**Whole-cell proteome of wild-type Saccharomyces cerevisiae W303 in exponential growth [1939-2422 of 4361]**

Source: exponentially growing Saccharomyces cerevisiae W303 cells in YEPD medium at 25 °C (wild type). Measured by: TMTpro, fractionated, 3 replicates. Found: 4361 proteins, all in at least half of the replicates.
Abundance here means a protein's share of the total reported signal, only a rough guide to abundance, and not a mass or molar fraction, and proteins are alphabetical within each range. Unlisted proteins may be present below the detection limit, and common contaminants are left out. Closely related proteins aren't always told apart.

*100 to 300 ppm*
Glucan endo-1,3-beta-D-glucosidase 2 (ACF2); Acetyl-CoA hydrolase (ACH1); Alpha1-proteinase inhibitor-degradation deficient protein 37 (ADD37); Protein AFG1 (AFG1); General amino acid permease AGP1 (AGP1); Putative COX1/OXI3 intron 1 protein (AI1); Arrestin-related trafficking adapter 3 (ALY2); AP-2 complex subunit mu (APM4); Histone chaperone ASF1 (ASF1); Protein AST2 (AST2); Protein ATP12, mitochondrial (ATP12); ATP synthase subunit f, mitochondrial (ATP17); Transcription factor TFIIIB component B'' (BDP1).
Cytochrome b mRNA maturase bI2 (BI2); Nuclear fusion protein BIK1 (BIK1); Kynurenine 3-monooxygenase (BNA4); Kynurenine formamidase (BNA7); Biotin--protein ligase (BPL1); F-actin capping regulator BSP1 (BSP1); Bud site selection protein 20 (BUD20); Bud site selection protein 7 (BUD7); Ubiquitin ligase-binding protein BUL1 (BUL1); Negative cofactor 2 complex subunit alpha (BUR6); Protein CAF40 (CAF40); Centromere-binding protein 1 (CBF1); Cell division control protein 11 (CDC11).
Tyrosine-protein phosphatase CDC14 (CDC14); rRNA-processing protein CGR1 (CGR1); Conserved oligomeric Golgi complex subunit 7 (COG7); Cholinephosphotransferase 1 (CPT1); Copper transport protein CTR1 (CTR1); RQC trigger complex subunit CUE3 (CUE3); Deoxycytidylate deaminase (DCD1); tRNA pseudouridine(38/39) synthase (DEG1); CWF19-like protein DRN1 (DRN1); DUB-associated factor 1 (DUF1); Inactive metallocarboxypeptidase ECM14 (ECM14); Glutathione S-transferase omega-like 2 (ECM4); ER membrane protein complex subunit 5 (EMC5).
Endosomal protein P24B (EMP24); Transmembrane 9 superfamily member 1 (EMP70); C-8 sterol isomerase ERG2 (ERG2); Lanosterol synthase ERG7 (ERG7); ER-localized J domain-containing protein 5 (ERJ5); ER-derived vesicles protein ERV29 (ERV29); ER-derived vesicles protein ERV46 (ERV46); Silent chromatin protein ESC1 (ESC1); Glucan 1,3-beta-glucosidase 2 (EXG2); Long-chain-fatty-acid--CoA ligase 3 (FAA3); Protein FAF1 (FAF1); Factor arrest protein 11 (FAR11); rRNA-processing protein FCF2 (FCF2).
Cytosine deaminase (FCY1); Hsp70 nucleotide exchange factor FES1 (FES1); Low-affinity Fe(2+) transport protein (FET4); Iron transport multicopper oxidase FET5 (FET5); Pre-rRNA-processing protein FHL1 (FHL1); Mitochondrial fission 1 protein (FIS1); ATP synthase assembly factor FMC1, mitochondrial (FMC1); GPI transamidase component GAA1 (GAA1); 1,3-beta-glucanosyltransferase GAS5 (GAS5); Histone acetyltransferase GCN5 (GCN5); Glycogen debranching enzyme (GDB1); Golgi to ER traffic protein 2 (GET2); Prefoldin subunit 4 (GIM3).
Prefoldin subunit 5 (GIM5); Transcriptional activator/repressor GIS1 (GIS1); Glyoxylate reductase 1 (GOR1); GPI transamidase component GPI16 (GPI16); GPI transamidase component GPI17 (GPI17); Glutathione peroxidase-like peroxiredoxin 2 (GPX2); Glutathione S-transferase 1 (GTT1); GTPase-activating protein GYP1 (GYP1); GTPase-activating protein GYP5 (GYP5); GTPase-activating protein GYP7 (GYP7); HDA1 complex subunit 2 (HDA2); Glutamyl-tRNA(Gln) amidotransferase subunit A, mitochondrial (HER2); HAT1-interacting factor 1 (HIF1).
Histidinol-phosphate aminotransferase (HIS5); Protein HMF1 (HMF1); Histone deacetylase HOS3 (HOS3); Heat shock transcription factor (HSF1); U2 snRNP component HSH155 (HSH155); DNA mismatch repair protein HSM3 (HSM3); Glutathione-independent glyoxalase HSP31 (HSP31); Heat shock protein 42 (HSP42); ATP-dependent molecular chaperone HSP82 (HSP82); High-affinity glucose transporter HXT2 (HXT2); Isopentenyl-diphosphate delta-isomerase (IDI1); Translation initiation factor IF-2, mitochondrial (IFM1); J protein JJJ1 (JJJ1).
Importin beta-like protein KAP120 (KAP120); Pheromone-processing carboxypeptidase KEX1 (KEX1); Serine/threonine-protein kinase KIC1 (KIC1); Beta-glucan synthesis-associated protein KRE6 (KRE6); Ceramide synthase LAG1 (LAG1); Phospholipid:diacylglycerol acyltransferase (LRO1); LSM complex subunit LSM4 (LSM4); Protein MAK11 (MAK11); Protein MAK16 (MAK16); Sulfate adenylyltransferase (MET3); Mitochondrial F-box protein MFB1 (MFB1); Mitochondrial inner membrane i-AAA protease supercomplex subunit MGR1 (MGR1); Large ribosomal subunit protein mL67 (MHR1).
Mitochondrial intermembrane space import and assembly protein 40 (MIA40); Ubiquitin-conjugating enzyme variant MMS2 (MMS2); Small ribosomal subunit protein mS27 (MRP13); Small ribosomal subunit protein uS14m (MRP2); Small ribosomal subunit protein bS21m (MRP21); Large ribosomal subunit protein uL5m (MRPL7); MIOREX complex component 1 (MRX1); Phenylalanine--tRNA ligase, mitochondrial (MSF1); Protein MUK1 (MUK1); Cytoplasmic tRNA 2-thiolation protein 2 (NCS2); Protein N-terminal and lysine N-methyltransferase EFM7 (NNT1); Putative RNA-binding protein involved in heterochromatin assembly (NRP1); Stress response protein NST1 (NST1).
Nucleoporin NUP85 (NUP85); Vacuolar v-SNARE NYV1 (NYV1); Initiation-specific alpha-1,6-mannosyltransferase (OCH1); Mitochondrial intermediate peptidase (OCT1); Origin recognition complex subunit 1 (ORC1); Protein ORM2 (ORM2); OTU domain-containing protein 2 (OTU2); Protein PDC2 (PDC2); 3',5'-cyclic-nucleotide phosphodiesterase 2 (PDE2); Syntaxin PEP12 (PEP12); Peroxisomal ATPase PEX1 (PEX1); Peroxisomal membrane protein import receptor PEX19 (PEX19); Peroxisomal targeting signal receptor (PEX5).
Low-affinity phosphate transporter PHO90 (PHO90); GSY2-interacting protein PIG2 (PIG2); Phosducin-like protein 2 (PLP2); Nucleoporin POM34 (POM34); Ribonucleases P/MRP protein subunit POP1 (POP1); Poly(A) ribonuclease POP2 (POP2); NADH kinase POS5, mitochondrial (POS5); Serine/threonine-protein phosphatase PP2A-1 catalytic subunit (PPH21); Serine/threonine-protein phosphatase PP-Z1 (PPZ1); Proteasome subunit alpha type-4 (PRE6); DNA primase large subunit (PRI2); Pre-mRNA-splicing factor PRP9 (PRP9); Serine/threonine-protein kinase PRR1 (PRR1).
Ribose-phosphate pyrophosphokinase 2 (PRS2); Phosphatidylserine decarboxylase proenzyme 1, mitochondrial (PSD1); Protein phosphatase 2C homolog 4 (PTC4); [Pyruvate dehydrogenase [acetyl-transferring]]-phosphatase 1, mitochondrial (PTC5); Protein PTI1 (PTI1); Nuclear and cytoplasmic polyadenylated RNA-binding protein PUB1 (PUB1); DNA repair protein RAD51 (RAD51); DNA repair protein RAD9 (RAD9); Respiratory supercomplex factor 2, mitochondrial (RCF2); 25S rRNA (cytosine(2278)-C(5))-methyltransferase (RCM1); Regulator of calcineurin 2 (RCN2); Partitioning protein REP1 (REP1); Protein RER1 (RER1).
Protein RFS1 (RFS1); Guanine nucleotide exchange factor subunit RGP1 (RGP1); Cytochrome b-c1 complex subunit Rieske, mitochondrial (RIP1); mRNA 3'-end-processing protein RNA15 (RNA15); Ribonuclease H2 subunit B (RNH202); [PIN+] prion protein RNQ1 (RNQ1); DNA-directed RNA polymerase I subunit RPA14 (RPA14); DNA-directed RNA polymerase II subunit RPB4 (RPB4); DNA-directed RNA polymerases I, II, and III subunit RPABC4 (RPC10); DNA-directed RNA polymerase III subunit RPC6 (RPC34); DNA-directed RNA polymerase III subunit RPC5 (RPC37); Large ribosomal subunit protein eL33A (RPL33A); Large ribosomal subunit protein uL6B (RPL9B).
26S proteasome regulatory subunit RPN14 (RPN14); Small ribosomal subunit protein uS14A (RPS29A); Exosome complex component RRP42 (RRP42); Regulator of ribosome biosynthesis (RRS1); Chromatin structure-remodeling complex subunit RSC1 (RSC1); Small ribosomal subunit protein bS18m (RSM18); Small ribosomal subunit protein mS23 (RSM25); UBA domain-containing protein RUP1 (RUP1); Pre-mRNA-splicing factor SAD1 (SAD1); SIT4-associating protein SAP155 (SAP155); Succinate dehydrogenase assembly factor 3, mitochondrial (SDH7); Protein SDS24 (SDS24); Protein transport protein SEC20 (SEC20).
D-3-phosphoglycerate dehydrogenase 1 (SER3); SWI5-dependent HO expression protein 3 (SHE3); Secretory component protein SHR3 (SHR3); Suppressor of lethality of KEX2 GAS1 double null mutant protein 1 (SKG1); Antiviral protein SKI8 (SKI8); Sigma-like sequence protein 1, mitochondrial (SLS1); Small nuclear ribonucleoprotein Sm D3 (SMD3); Superoxide dismutase [Mn], mitochondrial (SOD2); Leucine-rich repeat-containing protein SOG2 (SOG2); Signal peptidase complex subunit 3 (SPC3); Spindle pole body component SPC42 (SPC42); Spindle pole body component SPC97 (SPC97); Protein SPP41 (SPP41).
SAGA complex subunit SPT8 (SPT8); Ribosome assembly protein SQT1 (SQT1); Mediator of RNA polymerase II transcription subunit 17 (SRB4); Inner nuclear membrane protein SRC1 (SRC1); Protein SST2 (SST2); Invertase 2 (SUC2); Eukaryotic translation initiation factor eIF-1 (SUI1); SWR1-complex protein 4 (SWC4); COMPASS component SWD2 (SWD2); SWI/SNF chromatin-remodeling complex subunit SWI1 (SWI1); Transcription initiation factor TFIID subunit 4 (TAF4); NADPH-dependent diflavin oxidoreductase 1 (TAH18); Transcription factor tau 95 kDa subunit (TFC1).
Transcription factor tau 138 kDa subunit (TFC3); Sterol esterase TGL1 (TGL1); Triacylglycerol lipase 3 (TGL3); Thiamine pyrophosphokinase (THI80); Eukaryotic translation initiation factor 6 (TIF6); Mitochondrial import inner membrane translocase subunit TIM10 (TIM10); Mitochondrial import inner membrane translocase subunit TIM12 (TIM12); Protein transport protein TIP20 (TIP20); t-SNARE affecting a late Golgi compartment protein 2 (TLG2); Protein TMA23 (TMA23); Transcriptional regulatory protein TOD6 (TOD6); Topoisomerase 1-associated factor 1 (TOF1); cAMP-dependent protein kinase type 1 (TPK1).
cAMP-dependent protein kinase type 3 (TPK3); Protein TRI1 (TRI1); Trafficking protein particle complex subunit 23 (TRS23); Transposon Ty1-MR1 Gag-Pol polyprotein (TY1B-MR1); Ubiquitin-conjugating enzyme E2 4 (UBC4); UBX domain-containing protein 3 (UBX3); UBX domain-containing protein 5 (UBX5); UBX domain-containing protein 7 (UBX7); Ubiquitin-like-specific protease 1 (ULP1); Uridine kinase (URK1); Vacuolar basic amino acid transporter 1 (VBA1); Vacuolar protein sorting-associated protein VTA1 (VTA1); t-SNARE VTI1 (VTI1).
DnaJ protein homolog XDJ1 (XDJ1); Xylulose kinase (XKS1); UPF0642 protein YBL028C (YBL028C); Casein kinase I homolog 1 (YCK1); Uncharacterized ABC transporter ATP-binding protein YDR061W (YDR061W); SVF1-like protein YDR222W (YDR222W); Probable gluconokinase (YDR248C); Uncharacterized protein YER152C (YER152C); Endoplasmic reticulum transmembrane protein 1 (YET1); Uncharacterized protein YGL117W (YGL117W); Uncharacterized membrane protein YGL140C (YGL140C); Uncharacterized protein YGR237C (YGR237C); Prenylated Rab acceptor 1 (YIP3).
Probable intramembrane protease YKL100C (YKL100C); KH domain-containing protein YLL032C (YLL032C); BTB/POZ domain-containing protein YLR108C (YLR108C); Uncharacterized SVF1-like protein YLR225C (YLR225C); Uncharacterized protein YLR363W-A (YLR363W-A); Putative cystathionine gamma-synthase YML082W (YML082W); Uncharacterized WD repeat-containing protein YNL035C (YNL035C); Uncharacterized protein YNL050C (YNL050C); Uncharacterized vacuolar membrane protein YNL115C (YNL115C); Ran-specific GTPase-activating protein 30 (YRB30); UPF0744 protein YSC83 (YSC83); Zinc-regulated GTPase metalloprotein activator 1 (ZNG1).

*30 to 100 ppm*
ATPase expression protein 2, mitochondrial (AEP2); Probable proline--tRNA ligase, mitochondrial (AIM10); Altered inheritance of mitochondria protein 18, mitochondrial (AIM18); Altered inheritance of mitochondria protein 23, mitochondrial (AIM23); Altered inheritance rate of mitochondria protein 29 (AIM29); Altered inheritance of mitochondria protein 36, mitochondrial (AIM36); Inactive alanine aminotransferase (ALT2); Peroxisomal adenine nucleotide transporter 1 (ANT1); Diadenosine 5',5'''-P1,P4-tetraphosphate phosphorylase 2 (APA2); Actin-related protein 2/3 complex subunit 5 (ARC15); Actin-regulating kinase 1 (ARK1); Autophagy-related protein 20 (ATG20); Vacuolar serine-type carboxypeptidase ATG42 (ATG42); Putative protease AXL1 (AXL1); Mitochondrial chaperone BCS1 (BCS1); Geranylgeranyl transferase type-2 subunit beta (BET2); Protein BMH2 (BMH2); 25S rRNA (uridine(2843)-N(3))-methyltransferase (BMT6); 3-hydroxyanthranilate 3,4-dioxygenase (BNA1); Bud site selection protein 14 (BUD14); 5-demethoxyubiquinone hydroxylase, mitochondrial (CAT5); Assembly factor CBP4 (CBP4); Cyclin CCL1 (CCL1); Mitochondrial 15S rRNA processing factor CCM1 (CCM1); Translation initiation factor eIF2 assembly protein (CDC123); Cell division control protein 25 (CDC25); Protein CFT1 (CFT1).
EKC/KEOPS complex subunit CGI121 (CGI121); Histone H2A.Z-specific chaperone CHZ1 (CHZ1); Cell wall mannoprotein CIS3 (CIS3); Casein kinase II subunit beta' (CKB2); Conserved oligomeric Golgi complex subunit 4 (COG4); Cytochrome c oxidase subunit 4, mitochondrial (COX4); Cytochrome c oxidase subunit 5B, mitochondrial (COX5B); Peptidyl-prolyl cis-trans isomerase CYP7 (CPR7); Cop9 signalosome complex subunit 12 (CSN12); Endochitinase (CTS1); Pre-mRNA-splicing factor CWC24 (CWC24); L-lactate dehydrogenase (cytochrome) (CYB2); Stress protein DDR48 (DDR48); Down-regulator of invasive growth 1 (DIG1); Probable phospholipid-transporting ATPase DNF3 (DNF3); Protein DOS2 (DOS2); D-aminoacyl-tRNA deacylase (DTD1); Urea amidolyase (DUR1,2); Dynein heavy chain, cytoplasmic (DYN1); Chromatin modification-related protein EAF1 (EAF1); Nonsense-mediated mRNA decay factor EBS1 (EBS1); Protein ECM25 (ECM25); Protein-lysine N-methyltransferase EFM4 (EFM4); Fatty acid elongase 2 (ELO2); ER membrane protein complex subunit 4 (EMC4); Probable oxidoreductase ENV9 (ENV9); ER-derived vesicles protein ERV41 (ERV41).
Peptidyl-prolyl cis-trans isomerase ESS1 (ESS1); Adenylate kinase isoenzyme 6 homolog FAP7 (FAP7); RNA polymerase II subunit A C-terminal domain phosphatase (FCP1); Peptidyl-prolyl cis-trans isomerase FPR2 (FPR2); Ferric/cupric reductase transmembrane component 7 (FRE7); Protein FYV8 (FYV8); Divalent cation/proton antiporter GDT1 (GDT1); Prefoldin subunit 2 (GIM4); Zinc finger protein GIS2 (GIS2); GPN-loop GTPase 2 (GPN2); Glycerol-3-phosphate O-acyltransferase 2 (GPT2); Polynucleotide 5'-hydroxyl-kinase GRC3 (GRC3); Monothiol glutaredoxin-6 (GRX6); Putative nitroreductase HBN1 (HBN1); DNA polymerase alpha-associated DNA helicase A (HCS1); Protein arginine N-methyltransferase HSL7 (HSL7); Low-affinity glucose transporter HXT1 (HXT1); Isoamyl acetate-hydrolyzing esterase (IAH1); Chromatin-remodeling complex subunit IES6 (IES6); Vacuolar membrane-associated protein IML1 (IML1); Polyphosphatidylinositol phosphatase INP52 (INP52); Myo-inositol transporter 1 (ITR1); Protein IVY1 (IVY1); Protein JSN1 (JSN1); Probable serine/threonine-protein kinase KCC4 (KCC4); Serine/threonine-protein kinase KIN3 (KIN3); Ceramide synthase LAC1 (LAC1).
Proline-rich protein LAS17 (LAS17); U3 small nucleolar ribonucleoprotein protein LCP5 (LCP5); Protein LDB19 (LDB19); Low molecular weight phosphotyrosine protein phosphatase (LTP1); Protein LUC7 (LUC7); Negative regulator of sporulation MDS3 (MDS3); Methylenetetrahydrofolate reductase 2 (MET13); Putative endoplasmic reticulum mannosidase MNL2 (MNL2); Mediator of replication checkpoint protein 1 (MRC1); Large ribosomal subunit protein mL61 (MRP49); Large ribosomal subunit protein uL10m (MRPL11); Large ribosomal subunit protein mL58 (MRPL20); Large ribosomal subunit protein mL54 (MRPL37); Large ribosomal subunit protein uL29m (MRPL4); Large ribosomal subunit protein mL43 (MRPL51); Morphogenesis-related protein MSB1 (MSB1); DNA mismatch repair protein MSH1, mitochondrial (MSH1); Lysine--tRNA ligase, mitochondrial (MSK1); Arginine--tRNA ligase, mitochondrial (MSR1); Phosphatidylinositol 4-phosphate 5-kinase MSS4 (MSS4); Tryptophan--tRNA ligase, mitochondrial (MSW1); SAGA complex subunit NGG1 (NGG1); NAD(P)H-hydrate epimerase (NNR1); ATP-dependent (S)-NAD(P)H-hydrate dehydratase (NNR2); Ribosome biogenesis protein 15 (NOP15); Protein NSG2 (NSG2); Dehydrodolichyl diphosphate synthase complex subunit NUS1 (NUS1).
Dolichyl-diphosphooligosaccharide--protein glycosyltransferase subunit 1 (OST1); ATP-dependent permease PDR15 (PDR15); Protein PEA2 (PEA2); Carboxypeptidase Y-deficient protein 8 (PEP8); Peroxisomal membrane protein PEX30 (PEX30); Peroxisomal targeting signal receptor 9 (PEX9); Regulatory protein PHO2 (PHO2); Constitutive acid phosphatase (PHO3); [PSI+] inducibility protein 3 (PIN3); Serine/threonine-protein kinase PKH3 (PKH3); Probable dolichyl-phosphate-mannose--protein mannosyltransferase 7 (PMT7); Probable phosphoglycerate mutase PMU1 (PMU1); Pentamidine resistance factor, mitochondrial (PNT1); ADP-ribose 1''-phosphate phosphatase (POA1); Pore membrane protein of 33 kDa (POM33); Inorganic pyrophosphatase, mitochondrial (PPA2); Serine/threonine-protein phosphatase 4 catalytic subunit (PPH3); Endopolyphosphatase (PPN1); Actin-regulating kinase PRK1 (PRK1); Pre-mRNA-splicing factor ATP-dependent RNA helicase PRP22 (PRP22); Pre-mRNA-processing protein 45 (PRP45); Pre-mRNA-splicing factor 6 (PRP6); Protein phosphatase 2C homolog 3 (PTC3); Membrane protein PTM1 (PTM1); Cytochrome b-c1 complex subunit 6, mitochondrial (QCR6); Cytochrome b-c1 complex subunit 8, mitochondrial (QCR8); Regulator of V-ATPase in vacuolar membrane protein 1 (RAV1).
Recyclin-1 (RCY1); Rho GDP-dissociation inhibitor (RDI1); Partitioning protein REP2 (REP2); Replication factor A protein 2 (RFA2); Rho-type GTPase-activating protein 2 (RGA2); Regulator of the glycerol channel 1 (RGC1); Rho-GTPase-activating protein RGD3 (RGD3); GTP-binding protein RHO1 (RHO1); GTP-binding protein RHO3 (RHO3); GTP-binding protein RHO5 (RHO5); Bifunctional protein RIB2 (RIB2); Guanine nucleotide exchange factor subunit RIC1 (RIC1); Telomere length regulator protein RIF1 (RIF1); RNA exonuclease 1 (RNH70); RHO1 GDP-GTP exchange protein 2 (ROM2); DNA-directed RNA polymerase III subunit RPC9 (RPC17); 26S proteasome regulatory subunit RPN10 (RPN10); DNA-directed RNA polymerases I, II, and III subunit RPABC2 (RPO26); Ubiquitin-ribosomal protein eS31 fusion protein (RPS31); Serine/threonine-protein phosphatase 2A activator 2 (RRD2); Exosome complex component RRP40 (RRP40); Ribosome assembly protein 3 (RSA3); Small ribosomal subunit protein mS33 (RSM27); Restriction of telomere capping protein 5 (RTC5); RNA polymerase II assembly factor RTP1 (RTP1); Nuclear mRNA export protein SAC3 (SAC3); Sorting assembly machinery 50 kDa subunit (SAM50).
Transgelin (SCP1); Protein transport protein SEC39 (SEC39); Chromatin structure-remodeling complex subunit SFH1 (SFH1); SWI5-dependent HO expression protein 4 (SHE4); NAD-dependent histone deacetylase SIR2 (SIR2); Regulatory protein SIR3 (SIR3); Superkiller protein 7 (SKI7); Transcription factor SKN7 (SKN7); Serine/threonine-protein kinase SKY1 (SKY1); U1 small nuclear ribonucleoprotein component SNU71 (SNU71); Sorting nexin-3 (SNX3); Sorting nexin-4 (SNX4); Signal peptidase complex subunit 2 (SPC2); Signal recognition particle subunit SRP21 (SRP21); Protein STE5 (STE5); Protein SVP26 (SVP26); Auxilin-like clathrin uncoating factor SWA2 (SWA2); Alpha N-terminal protein methyltransferase 1 (TAE1); SAGA complex/transcription factor TFIID complex subunit TAF10 (TAF10); Tafazzin (TAZ1); Target of rapamycin complex 1 subunit TCO89 (TCO89); Transcription initiation factor IIE subunit alpha (TFA1); Transcription initiation factor IIE subunit beta (TFA2); General transcription and DNA repair factor IIH subunit TFB2 (TFB2); Mitochondrial import inner membrane translocase subunit TIM23 (TIM23); Transketolase 2 (TKL2); Transcription initiation factor IIA subunit 2 (TOA2).
Probable circularly permuted 1,3-beta-glucanase YJL171C (TOH1); 3-ketodihydrosphingosine reductase TSC10 (TSC10); Transposon Ty1-NL2 Gag-Pol polyprotein (TY1B-NL2); Ubiquitin-conjugating enzyme E2-24 kDa (UBC8); U1 SNP1-associating protein 1 (USA1); Vacuolar basic amino acid transporter 4 (VBA4); V-type proton ATPase subunit c'' (VMA16); V-type proton ATPase subunit e (VMA9); Vacuolar protein sorting-associated protein 16 (VPS16); Vacuolar protein-sorting-associated protein 24 (VPS24); Vacuolar protein sorting-associated protein 41 (VPS41); GDP-mannose transporter 1 (VRG4); Vacuolar basic amino acid transporter VSB1 (VSB1); Growth regulation protein (WHI2); Protein WHI4 (WHI4); Dual specificity protein kinase YAK1 (YAK1); Clathrin coat assembly protein AP180B (YAP1802); Uncharacterized protein YBR225W (YBR225W); RNA-binding protein RMD9-like, mitochondrial (YBR238C); UPF0743 protein YCR087C-A (YCR087C-A); Putative carboxymethylenebutenolidase (YDL086W); Uncharacterized protein YDL157C, mitochondrial (YDL157C); Uncharacterized protein YDR514C (YDR514C); 4-hydroxy-4-methyl-2-oxoglutarate aldolase (YER010C); Uncharacterized protein YGL082W (YGL082W); Uncharacterized membrane protein YGR026W (YGR026W); LOG family protein YJL055W (YJL055W).
Uncharacterized oxidoreductase YJR096W (YJR096W); Putative glutamine amidotransferase YLR126C (YLR126C); Putative 6-phosphofructo-2-kinase/fructose-2,6-bisphosphatase YLR345W (YLR345W); Uncharacterized protein YMR074C (YMR074C); Serine/threonine-protein kinase YPK3 (YPK3); Vacuolar cation-transporting ATPase YPK9 (YPK9); GTP-binding protein YPT10 (YPT10); Probable 26S proteasome subunit YTA6 (YTA6); Zinc-regulated transporter 1 (ZRT1).